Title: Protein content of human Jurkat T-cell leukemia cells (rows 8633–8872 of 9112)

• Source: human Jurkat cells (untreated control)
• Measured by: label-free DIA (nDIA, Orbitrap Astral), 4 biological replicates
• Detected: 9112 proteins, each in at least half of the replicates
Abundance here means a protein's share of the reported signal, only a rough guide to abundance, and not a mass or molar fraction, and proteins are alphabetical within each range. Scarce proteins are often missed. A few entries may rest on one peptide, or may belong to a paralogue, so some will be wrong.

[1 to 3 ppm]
AF4/FMR2 family member 2 (AFF2); Kynurenine formamidase (AFMID); Anaphase-promoting complex subunit 13 (ANAPC13); Protein angel homolog 1 (ANGEL1); Ankyrin repeat domain-containing protein 13B (ANKRD13B); AT-rich interactive domain-containing protein 5A (ARID5A); Ankyrin repeat and SOCS box protein 7 (ASB7); Aspartate beta-hydroxylase domain-containing protein 2 (ASPHD2); Cyclic AMP-dependent transcription factor ATF-4 (ATF4); Protein Atg16l2 (ATG16L2); Tyrosine-protein kinase Blk (BLK); Putative coiled-coil domain-containing protein 144C (CCDC144CP); Coiled-coil domain-containing protein 152 (CCDC152); Coiled-coil domain-containing protein 34 (CCDC34); G1/S-specific cyclin-E1 (CCNE1); Serine-rich coiled-coil domain-containing protein 2 (CCSER2); M-phase inducer phosphatase 1 (CDC25A); Centrosomal protein of 164 kDa (CEP164); Centrosomal protein of 68 kDa (CEP68); Centrosomal protein of 70 kDa (CEP70); Cell growth regulator with RING finger domain protein 1 (CGRRF1).
Neuronal acetylcholine receptor subunit alpha-5 (CHRNA5); Carbohydrate sulfotransferase 7 (CHST7); C-type lectin domain family 11 member A (CLEC11A); Clusterin-associated protein 1 (CLUAP1); Cytochrome c oxidase assembly factor 8 (COA8); Cytoplasmic polyadenylation element-binding protein 4 (CPEB4); Ciliogenesis and planar polarity effector 2 (CPLANE2); Cryptochrome-1 (CRY1); Death-associated protein kinase 1 (DAPK1); Discoidin, CUB and LCCL domain-containing protein 1 (DCBLD1); Protein artemis (DCLRE1C); ATP-dependent RNA helicase DDX25 (DDX25); Disrupted in schizophrenia 1 protein (DISC1); Dematin (DMTN); DnaJ homolog subfamily C member 18 (DNAJC18); Dedicator of cytokinesis protein 8 (DOCK8); tRNA-dihydrouridine(20a/20b) synthase [NAD(P)+]-like (DUS4L); Transcription factor E4F1 (E4F1); ELL-associated factor 2 (EAF2); Very long chain fatty acid elongase 6 (ELOVL6); Ecto-NOX disulfide-thiol exchanger 2 (ENOX2).
Putative EP400-like protein (EP400P1); Oxaloacetate tautomerase FAHD2B, mitochondrial (FAHD2B); Membrane protein FAM174B (FAM174B); Protein FAM221A (FAM221A); Fanconi anemia group M protein (FANCM); F-box/LRR-repeat protein 2 (FBXL2); F-box only protein 44 (FBXO44); FGGY carbohydrate kinase domain-containing protein (FGGY); Filaggrin-2 (FLG2); Forkhead box protein O3 (FOXO3); Fucose mutarotase (FUOM); Lysosomal cholesterol signaling protein (GPR155); tRNA-queuosine alpha-mannosyltransferase (GTDC1); General transcription factor II-I repeat domain-containing protein 1 (GTF2IRD1); Guanylate cyclase soluble subunit beta-1 (GUCY1B1); Putative nuclease HARBI1 (HARBI1); Polyamine deacetylase HDAC10 (HDAC10); Helicase POLQ-like (HELQ); MTRF1L release factor glutamine methyltransferase (HEMK1); Hepatic and glial cell adhesion molecule (HEPACAM); Hypermethylated in cancer 1 protein (HIC1).
Histone H4 transcription factor (HINFP); Homeodomain-interacting protein kinase 1 (HIPK1); Homeobox protein HMX3 (HMX3); Homeobox protein Hox-A1 (HOXA1); Heat shock factor protein 2 (HSF2); Centriolar and ciliogenesis-associated protein HYLS1 (HYLS1); Interferon alpha-inducible protein 27-like protein 2 (IFI27L2); Intraflagellar transport protein 43 homolog (IFT43); Intraflagellar transport protein 46 homolog (IFT46); Immunoglobulin lambda-like polypeptide 1 (IGLL1); Mitochondrial inner membrane protease subunit 1 (IMMP1L); Putative transmembrane protein INAFM2 (INAFM2); INO80 complex subunit D (INO80D); Interleukin-1 receptor-associated kinase 1-binding protein 1 (IRAK1BP1); Interferon regulatory factor 1 (IRF1); Inositol-trisphosphate 3-kinase A (ITPKA); KN motif and ankyrin repeat domain-containing protein 2 (KANK2); Histone acetyltransferase KAT2B (KAT2B); Protein moonraker (KIAA0753); E3 SUMO-protein ligase KIAA1586 (KIAA1586); Uncharacterized protein KIAA1958 (KIAA1958).
Kin of IRRE-like protein 2 (KIRREL2); Kelch-like protein 2 (KLHL2); Histone-lysine N-methyltransferase KMT5B (KMT5B); KRAB domain-containing protein 4 (KRBOX4); Galectin-9B (LGALS9B); Lipoyl amidotransferase LIPT1, mitochondrial (LIPT1); Protein maelstrom homolog (MAEL); Transcription factor MafK (MAFK); Membrane-bound glycerophospholipid O-acyltransferase 1 (MBOAT1); Methyltransferase-like protein 22 (METTL22); N(6)-adenine-specific methyltransferase METTL4 (METTL4); UNC93-like protein MFSD11 (MFSD11); Ubiquitin carboxyl-terminal hydrolase MINDY-2 (MINDY2); Major histocompatibility complex class I-related protein 1 (MR1); Max dimerization protein 3 (MXD3); Matrix-remodeling-associated protein 7 (MXRA7); N-acyl-phosphatidylethanolamine-hydrolyzing phospholipase D (NAPEPLD); Nuclear envelope integral membrane protein 2 (NEMP2); Protein naked cuticle homolog 2 (NKD2); Serine/threonine-protein kinase NLK (NLK); Nitric oxide synthase 3 (NOS3).
Nuclear pore complex-interacting protein family member B5 (NPIPB5/NPIPB4/NPIPB12/…); Peroxisomal coenzyme A diphosphatase NUDT7 (NUDT7); NXPE family member 3 (NXPE3); Calcium release-activated calcium channel protein 1 (ORAI1); Ubiquitin thioesterase OTUB2 (OTUB2); P2X purinoceptor 4 (P2RX4); Protein kinase C and casein kinase substrate in neurons protein 1 (PACSIN1); E3 ubiquitin-protein ligase pellino homolog 1 (PELI1); Phosphatidylinositol N-acetylglucosaminyltransferase subunit H (PIGH); Glucosaminyl-phosphatidylinositol-acyltransferase PIGW (PIGW); Zinc finger protein PLAGL2 (PLAGL2); PI-PLC X domain-containing protein 1 (PLCXD1); Protein O-mannosyl-transferase 2 (POMT2); POTE ankyrin domain family member I (POTEI); Peroxisome proliferator-activated receptor gamma coactivator 1-beta (PPARGC1B); Liprin-alpha-4 (PPFIA4); PR domain zinc finger protein 4 (PRDM4); Prostaglandin E2 receptor EP4 subtype (PTGER4); Rab11 family-interacting protein 3 (RAB11FIP3); Ras-related protein Rab-9B (RAB9B); Rab-like protein 2B (RABL2B).
RB-associated KRAB zinc finger protein (RBAK); RNA-binding protein 48 (RBM48); RELT-like protein 2 (RELL2); DNA-binding protein RFX2 (RFX2); Ral guanine nucleotide dissociation stimulator-like 2 (RGL2); Regulator of G-protein signaling 18 (RGS18); Beta-citrylglutamate synthase B (RIMKLB); E3 ubiquitin-protein ligase RNF125 (RNF125); E3 ubiquitin-protein ligase RNF4 (RNF4); Aminopeptidase RNPEPL1 (RNPEPL1); Arginine/serine-rich protein 1 (RSRP1); Retrotransposon Gag-like protein 6 (RTL6); RWD domain-containing protein 2A (RWDD2A); Sterile alpha motif domain-containing protein 13 (SAMD13); Semaphorin-4F (SEMA4F); Protein SFI1 homolog (SFI1); SH2B adapter protein 3 (SH2B3); Ski-like protein (SKIL); Sodium/bile acid cotransporter 7 (SLC10A7); Mitoferrin-1 (SLC25A37); Mitochondrial glutathione transporter SLC25A39 (SLC25A39).
Mitochondrial coenzyme A transporter SLC25A42 (SLC25A42); Solute carrier family 2, facilitated glucose transporter member 6 (SLC2A6); Solute carrier family 35 member C2 (SLC35C2); Neutral amino acid uniporter 4 (SLC36A4); Electrogenic sodium bicarbonate cotransporter 4 (SLC4A5); Slit homolog 1 protein (SLIT1); Small cell adhesion glycoprotein (SMAGP); Acid sphingomyelinase-like phosphodiesterase 3b (SMPDL3B); Speckle-type POZ protein-like (SPOPL); Protein sprouty homolog 1 (SPRY1); Calcium-responsive transactivator (SS18L1); Afadin- and alpha-actinin-binding protein (SSX2IP); StAR-related lipid transfer protein 5 (STARD5); Stanniocalcin-2 (STC2); Serine/threonine-protein kinase 40 (STK40); Stomatin-like protein 1 (STOML1); Ras/Rap GTPase-activating protein SynGAP (SYNGAP1); Tapasin-related protein (TAPBPL); TBC1 domain family member 8 (TBC1D8); Transforming growth factor beta regulator 1 (TBRG1); Transcription elongation factor A protein-like 1 (TCEAL1).
Transcription elongation factor A protein-like 8 (TCEAL8); Protein TESPA1 (TESPA1); Methylcytosine dioxygenase TET3 (TET3); Tigger transposable element-derived protein 5 (TIGD5); Transmembrane protein 120B (TMEM120B); E3 ubiquitin-protein ligase TM129 (TMEM129); Transmembrane protein 154 (TMEM154); Transmembrane and immunoglobulin domain-containing protein 2 (TMIGD2); Tumor necrosis factor receptor superfamily member 10A (TNFRSF10A); TNFAIP3-interacting protein 2 (TNIP2); Poly [ADP-ribose] polymerase tankyrase-2 (TNKS2); Protein Tob1 (TOB1); E3 ubiquitin-protein ligase TRIM34 (TRIM34); Tripartite motif-containing protein 44 (TRIM44); Teashirt homolog 3 (TSHZ3); Tetraspanin-33 (TSPAN33); Testis-specific Y-encoded-like protein 4 (TSPYL4); E3 ubiquitin-protein ligase TTC3 (TTC3); Tetratricopeptide repeat protein 32 (TTC32); UBA-like domain-containing protein 1 (UBALD1); Dicarboxylate carrier SLC25A8 (UCP2).
Ubiquitin carboxyl-terminal hydrolase 31 (USP31); Ubiquitin carboxyl-terminal hydrolase 45 (USP45); Actin-binding protein WASF3 (WASF3); WD repeat and SOCS box-containing protein 1 (WSB1); DNA repair protein XRCC2 (XRCC2); Y-box-binding protein 2 (YBX2); Zinc finger and BTB domain-containing protein 49 (ZBTB49); Zinc finger and BTB domain-containing protein 8A (ZBTB8A); Zinc finger CCCH domain-containing protein 6 (ZC3H6); Palmitoyltransferase ZDHHC21 (ZDHHC21); Zinc finger protein 174 (ZNF174); Zinc finger protein 180 (ZNF180); Zinc finger protein 202 (ZNF202); Zinc finger protein 213 (ZNF213); Zinc finger protein 268 (ZNF268); Zinc finger protein 276 (ZNF276); Zinc finger protein 280B (ZNF280B); Zinc finger protein 286A (ZNF286A); Zinc finger protein 335 (ZNF335); Zinc finger protein 33B (ZNF33B); Zinc finger protein 350 (ZNF350).
Zinc finger protein 354A (ZNF354A); Zinc finger protein 367 (ZNF367); Zinc finger protein 398 (ZNF398); Zinc finger protein 410 (ZNF410); Zinc finger protein 419 (ZNF419); Zinc finger protein 420 (ZNF420); Zinc finger protein 490 (ZNF490); Zinc finger protein 529 (ZNF529); Zinc finger protein 552 (ZNF552); Zinc finger protein 557 (ZNF557); Zinc finger protein 561 (ZNF561); Zinc finger protein 569 (ZNF569); Zinc finger protein 627 (ZNF627); Zinc finger protein 628 (ZNF628); Zinc finger protein 655 (ZNF655); Zinc finger protein 669 (ZNF669); Zinc finger protein 670 (ZNF670); Zinc finger protein 70 (ZNF70); Zinc finger protein 700 (ZNF700); Zinc finger protein 708 (ZNF708); Zinc finger protein 709 (ZNF709).
Zinc finger protein 76 (ZNF76); Zinc finger protein 765 (ZNF765); Zinc finger protein 780A (ZNF780A); Zinc finger protein 784 (ZNF784); Zinc finger protein 805 (ZNF805); Zinc finger protein 814 (ZNF814); Zinc finger protein 823 (ZNF823); Zinc-regulated GTPase metalloprotein activator 1B (ZNG1B); Zinc finger and SCAN domain-containing protein 2 (ZSCAN2).